Arabidopsis thaliana HRU1 Adenine nucleotide alpha hydrolases-like superfamily protein

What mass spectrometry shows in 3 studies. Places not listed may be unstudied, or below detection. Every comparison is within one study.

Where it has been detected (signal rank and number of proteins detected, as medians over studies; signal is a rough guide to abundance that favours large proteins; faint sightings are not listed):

  whole plant [no. 3200 of 10000 (1 study)]
  seed [no. 3700 of 7800 (1 study)]

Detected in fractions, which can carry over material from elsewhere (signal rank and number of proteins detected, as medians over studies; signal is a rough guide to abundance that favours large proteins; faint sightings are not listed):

  seed, monosomes [no. 1800 of 6300 (1 study)]